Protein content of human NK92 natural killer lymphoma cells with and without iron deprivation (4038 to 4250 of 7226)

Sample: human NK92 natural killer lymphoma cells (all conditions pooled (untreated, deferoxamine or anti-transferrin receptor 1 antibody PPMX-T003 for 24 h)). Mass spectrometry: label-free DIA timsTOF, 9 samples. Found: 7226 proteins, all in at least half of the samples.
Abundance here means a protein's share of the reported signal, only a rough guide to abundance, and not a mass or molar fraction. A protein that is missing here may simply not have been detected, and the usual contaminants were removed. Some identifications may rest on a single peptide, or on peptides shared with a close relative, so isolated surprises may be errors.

  PRKAB1 5'-AMP-activated protein kinase subunit beta-1 — 32 ppm
  UBR2 E3 ubiquitin-protein ligase UBR2 — 32 ppm
  ACP2 Lysosomal acid phosphatase — 32 ppm
  NUDT16 U8 snoRNA-decapping enzyme — 32 ppm
  MAN1A2 Mannosyl-oligosaccharide 1,2-alpha-mannosidase IB — 32 ppm
  GABARAP Gamma-aminobutyric acid receptor-associated protein — 32 ppm
  ADISSP Adipose-secreted signaling protein — 32 ppm
  CSNK1G3 Casein kinase I isoform gamma-3 — 32 ppm
  USP32 Ubiquitin carboxyl-terminal hydrolase 32 — 32 ppm
  MRPL14 Large ribosomal subunit protein uL14m — 32 ppm
  UCKL1 Uridine-cytidine kinase-like 1 — 32 ppm
  MAEA E3 ubiquitin-protein transferase MAEA — 32 ppm
  TRAPPC11 Trafficking protein particle complex subunit 11 — 32 ppm
  TOLLIP Toll-interacting protein — 32 ppm
  C12orf43 Protein CUSTOS — 32 ppm
  GMPR2 GMP reductase 2 — 32 ppm
  RABEP1 Rab GTPase-binding effector protein 1 — 32 ppm
  AKAP11 A-kinase anchor protein 11 — 32 ppm
  EML2 Echinoderm microtubule-associated protein-like 2 — 32 ppm
  CDH17 Cadherin-17 — 32 ppm
  GOPC Golgi-associated PDZ and coiled-coil motif-containing protein — 32 ppm
  NAA20 N-alpha-acetyltransferase 20 — 32 ppm
  PDF Peptide deformylase, mitochondrial — 32 ppm
  TMEM128 Transmembrane protein 128 — 32 ppm
  CD320 CD320 antigen — 32 ppm
  SPNS1 Protein spinster homolog 1 — 32 ppm
  UTRN Utrophin — 32 ppm
  ZDHHC5 Palmitoyltransferase ZDHHC5 — 31 ppm
  PIAS1 E3 SUMO-protein ligase PIAS1 — 31 ppm
  STING Stimulator of interferon genes protein — 31 ppm
  ATP6V1G1 V-type proton ATPase subunit G 1 — 31 ppm
  GNPAT Dihydroxyacetone phosphate acyltransferase — 31 ppm
  KBTBD4 Kelch repeat and BTB domain-containing protein 4 — 31 ppm
  TCTN3 Tectonic-3 — 31 ppm
  COG1 Conserved oligomeric Golgi complex subunit 1 — 31 ppm
  CHCHD2 Coiled-coil-helix-coiled-coil-helix domain-containing protein 2 — 31 ppm
  XYLT2 Xylosyltransferase 2 — 31 ppm
  NDUFB7 NADH dehydrogenase [ubiquinone] 1 beta subcomplex subunit 7 — 31 ppm
  WDR41 WD repeat-containing protein 41 — 31 ppm
  RAB2B Ras-related protein Rab-2B — 31 ppm
  HDAC4 Histone deacetylase 4 — 31 ppm
  ARIH1 E3 ubiquitin-protein ligase ARIH1 — 31 ppm
  SPDL1 Protein Spindly — 31 ppm
  TBC1D24 TBC1 domain family member 24 — 31 ppm
  MOSPD2 Motile sperm domain-containing protein 2 — 31 ppm
  PRUNE1 Exopolyphosphatase PRUNE1 — 31 ppm
  STEEP1 STING ER exit protein — 31 ppm
  FAM76B Protein FAM76B — 31 ppm
  CCDC25 Coiled-coil domain-containing protein 25 — 31 ppm
  CLSPN Claspin — 31 ppm
  MRPL32 Large ribosomal subunit protein bL32m — 31 ppm
  TRIM32 E3 ubiquitin-protein ligase TRIM32 — 31 ppm
  MAD2L2 Mitotic spindle assembly checkpoint protein MAD2B — 31 ppm
  PHC3 Polyhomeotic-like protein 3 — 31 ppm
  KCNQ5 Potassium voltage-gated channel subfamily KQT member 5 — 31 ppm
  DPH7 Diphthine methyltransferase — 31 ppm
  ARHGEF7 Rho guanine nucleotide exchange factor 7 — 31 ppm
  TASOR Protein TASOR — 31 ppm
  CTDSPL2 CTD small phosphatase-like protein 2 — 31 ppm
  RIC1 Guanine nucleotide exchange factor subunit RIC1 — 31 ppm
  TRA2A Transformer-2 protein homolog alpha — 31 ppm
  ITPR3 Inositol 1,4,5-trisphosphate-gated calcium channel ITPR3 — 31 ppm
  PPME1 Protein phosphatase methylesterase 1 — 31 ppm
  MADD MAP kinase-activating death domain protein — 31 ppm
  ARMC7 Armadillo repeat-containing protein 7 — 31 ppm
  WDR48 WD repeat-containing protein 48 — 31 ppm
  WWP2 NEDD4-like E3 ubiquitin-protein ligase WWP2 — 31 ppm
  TMEM11 Transmembrane protein 11, mitochondrial — 31 ppm
  TFB1M Dimethyladenosine transferase 1, mitochondrial — 31 ppm
  STAM2 Signal transducing adapter molecule 2 — 31 ppm
  MBNL3 Muscleblind-like protein 3 — 31 ppm
  KIAA2013 Uncharacterized protein KIAA2013 — 31 ppm
  ACOT2/ACOT1 Acyl-coenzyme A thioesterase 2, mitochondrial — 31 ppm
  CYB561A3 Lysosomal membrane ascorbate-dependent ferrireductase CYB561A3 — 31 ppm, found in 8 of 9
  TNRC6A Trinucleotide repeat-containing gene 6A protein — 31 ppm
  ARHGAP19 Rho GTPase-activating protein 19 — 31 ppm
  ELF2 E74-like factor 2 (Ets domain transcription factor), isoform CRA_b — 31 ppm
  UBR3 E3 ubiquitin-protein ligase UBR3 — 31 ppm
  HENMT1 Small RNA 2'-O-methyltransferase — 31 ppm
  FYN Tyrosine-protein kinase Fyn — 31 ppm
  CD200R1 Cell surface glycoprotein CD200 receptor 1 — 31 ppm
  FGR Tyrosine-protein kinase Fgr — 31 ppm
  CAMLG Guided entry of tail-anchored proteins factor CAMLG — 31 ppm
  MCOLN2 Mucolipin-2 — 31 ppm
  ACTR1B Beta-centractin — 31 ppm
  CFH Complement factor H — 31 ppm
  PI4KB Phosphatidylinositol 4-kinase beta — 31 ppm
  POP5 Ribonuclease P/MRP protein subunit POP5 — 31 ppm
  RAB24 Ras-related protein Rab-24 — 31 ppm
  RP9 Retinitis pigmentosa 9 protein — 31 ppm
  POLD3 DNA polymerase delta subunit 3 — 30 ppm
  FNBP4 Formin-binding protein 4 — 30 ppm
  ZNF267 Zinc finger protein 267 — 30 ppm
  GPR89A/GPR89B Golgi pH regulator A — 30 ppm
  INO80 Chromatin-remodeling ATPase INO80 — 30 ppm
  ACOT13 Acyl-coenzyme A thioesterase 13 — 30 ppm
  TRIM65 E3 ubiquitin-protein ligase TRIM65 — 30 ppm
  GNPDA2 Glucosamine-6-phosphate deaminase 2 — 30 ppm
  RARS2 Probable arginine--tRNA ligase, mitochondrial — 30 ppm
  MRPS21 Small ribosomal subunit protein bS21m — 30 ppm
  LRRC28 Leucine-rich repeat-containing protein 28 — 30 ppm
  MRPL2 Large ribosomal subunit protein uL2m — 30 ppm
  PARP8 Protein mono-ADP-ribosyltransferase PARP8 — 30 ppm, found in 7 of 9
  TREX1 Three-prime repair exonuclease 1 — 30 ppm
  ZBED1 E3 SUMO-protein ligase ZBED1 — 30 ppm
  MCRIP1 Mapk-regulated corepressor-interacting protein 1 — 30 ppm
  CTPS2 CTP synthase 2 — 30 ppm
  EPN1 Epsin-1 — 30 ppm
  RPS6KB2 Ribosomal protein S6 kinase beta-2 — 30 ppm
  UBXN6 UBX domain-containing protein 6 — 30 ppm
  ALG6 Dolichyl pyrophosphate Man9GlcNAc2 alpha-1,3-glucosyltransferase — 30 ppm
  EXOC3 Exocyst complex component 3 — 30 ppm
  MREG Melanoregulin — 30 ppm
  KIAA1671 Uncharacterized protein KIAA1671 — 30 ppm
  CHMP2A Charged multivesicular body protein 2a — 30 ppm
  DPYD Dihydropyrimidine dehydrogenase [NADP(+)] — 30 ppm
  RINL Ras and Rab interactor-like protein — 30 ppm
  MRPL16 Large ribosomal subunit protein uL16m — 30 ppm
  PIH1D1 PIH1 domain-containing protein 1 — 30 ppm
  CDCA8 Borealin — 30 ppm
  SKP2 S-phase kinase-associated protein 2 — 30 ppm
  KIF5C Kinesin heavy chain isoform 5C — 30 ppm
  AP4B1 AP-4 complex subunit beta-1 — 30 ppm
  NF1 Neurofibromin — 30 ppm
  LAMTOR1 Ragulator complex protein LAMTOR1 — 30 ppm
  CPT2 Carnitine O-palmitoyltransferase 2, mitochondrial — 30 ppm
  KNOP1 Lysine-rich nucleolar protein 1 — 30 ppm
  ACTR3B Actin-related protein 3B — 30 ppm
  VAC14 Protein VAC14 homolog — 30 ppm
  FXN Frataxin, mitochondrial — 30 ppm
  MTFMT Methionyl-tRNA formyltransferase, mitochondrial — 30 ppm
  HDHD2 Haloacid dehalogenase-like hydrolase domain-containing protein 2 — 30 ppm
  OAS1 2'-5'-oligoadenylate synthase 1 — 30 ppm
  MIDEAS Mitotic deacetylase-associated SANT domain protein — 30 ppm
  TMEM223 Transmembrane protein 223 — 30 ppm
  MAN2B1 Lysosomal alpha-mannosidase — 30 ppm
  ATAD5 ATPase family AAA domain-containing protein 5 — 30 ppm
  SPIN1 Spindlin-1 — 30 ppm
  RNF7 RING-box protein 2 — 30 ppm
  TBC1D5 TBC1 domain family member 5 — 30 ppm
  UQCC3 Ubiquinol-cytochrome-c reductase complex assembly factor 3 — 30 ppm
  TSEN34 tRNA-splicing endonuclease subunit Sen34 — 30 ppm
  TROAP Tastin — 30 ppm
  C2CD5 C2 domain-containing protein 5 — 30 ppm
  TJP1 Tight junction protein 1 — 30 ppm
  CCDC117 Coiled-coil domain-containing protein 117 — 30 ppm
  SLC30A7 Zinc transporter 7 — 30 ppm
  ICE2 Little elongation complex subunit 2 — 30 ppm
  NCAPH2 Condensin-2 complex subunit H2 — 30 ppm
  GTPBP6 Putative GTP-binding protein 6 — 30 ppm
  DHX40 Probable ATP-dependent RNA helicase DHX40 — 30 ppm
  ENY2 Transcription and mRNA export factor ENY2 — 30 ppm
  SPG11 Spatacsin — 30 ppm
  GSN Gelsolin — 30 ppm
  B4DXL9 cDNA FLJ53677, highly similar to Drebrin-like protein — 30 ppm
  INTS4 Integrator complex subunit 4 — 30 ppm
  MRPL13 Large ribosomal subunit protein uL13m — 30 ppm
  DDHD1 DDHD domain containing 1 — 30 ppm
  SCO2 Protein SCO2 homolog, mitochondrial — 30 ppm
  CDKN2AIP CDKN2A-interacting protein — 30 ppm
  RHOT1 Mitochondrial Rho GTPase 1 — 30 ppm
  TIFA TRAF-interacting protein with FHA domain-containing protein A — 30 ppm
  UQCC6 Ubiquinol-cytochrome c reductase complex assembly factor 6 — 30 ppm, found in 8 of 9
  SMC6 Structural maintenance of chromosomes protein 6 — 30 ppm
  ZNF581 Zinc finger protein 581 — 30 ppm
  DENND4A C-myc promoter-binding protein — 30 ppm
  AGPAT3 1-acyl-sn-glycerol-3-phosphate acyltransferase gamma — 30 ppm
  POLR2K DNA-directed RNA polymerases I, II, and III subunit RPABC4 — 30 ppm
  REPIN1 DNA-binding protein REPIN1 — 30 ppm
  ABI2 Abl interactor 2 — 29 ppm
  CHD3 DNA helicase — 29 ppm
  TENT5C Terminal nucleotidyltransferase 5C — 29 ppm
  SRBD1 S1 RNA-binding domain-containing protein 1 — 29 ppm
  UBN1 Ubinuclein-1 — 29 ppm
  SHKBP1 SH3KBP1-binding protein 1 — 29 ppm
  S100A4 Protein S100-A4 — 29 ppm
  LIMK1 LIM domain kinase 1 — 29 ppm
  PCF11 Pre-mRNA cleavage complex 2 protein Pcf11 — 29 ppm
  VPS52 Vacuolar protein sorting-associated protein 52 homolog — 29 ppm
  MSH3 DNA mismatch repair protein Msh3 — 29 ppm
  RABGAP1L RAB GTPase activating protein 1 like — 29 ppm
  C1orf52 UPF0690 protein C1orf52 — 29 ppm
  ALG10/ALG10B Dol-P-Glc:Glc(2)Man(9)GlcNAc(2)-PP-Dol alpha-1,2-glucosyltransferase — 29 ppm
  SLC43A3 Equilibrative nucleobase transporter 1 — 29 ppm
  MRPL55 Large ribosomal subunit protein mL55 — 29 ppm
  RNF2 E3 ubiquitin-protein ligase RING2 — 29 ppm
  MND1 Meiotic nuclear division protein 1 homolog — 29 ppm
  TMED8 Protein TMED8 — 29 ppm
  UTP18 U3 small nucleolar RNA-associated protein 18 homolog — 29 ppm
  PIGO GPI ethanolamine phosphate transferase 3, catalytic subunit — 29 ppm
  B2R602 Glutathione S-transferase LANCL1 — 29 ppm
  SDE2 Splicing regulator SDE2 — 29 ppm
  SHPK Sedoheptulokinase — 29 ppm
  WDR54 WD repeat-containing protein 54 — 29 ppm
  RCN1 Reticulocalbin-1 — 29 ppm
  CHCHD4 Mitochondrial intermembrane space import and assembly protein 40 — 29 ppm
  PMS1 PMS1 protein homolog 1 — 29 ppm
  SRGAP2 SLIT-ROBO Rho GTPase-activating protein 2 — 29 ppm
  PIK3R2 Phosphatidylinositol 3-kinase regulatory subunit beta — 29 ppm
  GALNT3 Polypeptide N-acetylgalactosaminyltransferase 3 — 29 ppm
  HERC5 E3 ISG15--protein ligase HERC5 — 29 ppm
  RNGTT mRNA-capping enzyme — 29 ppm
  NGLY1 Peptide-N(4)-(N-acetyl-beta-glucosaminyl)asparagine amidase — 29 ppm
  AGO1 Protein argonaute-1 — 29 ppm
  ANKRD13A Ankyrin repeat domain-containing protein 13A — 29 ppm
  SLC5A6 Sodium-dependent multivitamin transporter — 29 ppm
  WDR37 WD repeat-containing protein 37 — 29 ppm
  WASHC1/WASH3P/WASH2P WASH complex subunit 1 — 29 ppm
  LARP4B La ribonucleoprotein 4B — 29 ppm
  USF1 Upstream stimulatory factor 1 — 29 ppm
  ZFYVE19 Abscission/NoCut checkpoint regulator — 29 ppm
  TMEM163 Transmembrane protein 163 — 29 ppm
  PSMD10 26S proteasome non-ATPase regulatory subunit 10 — 29 ppm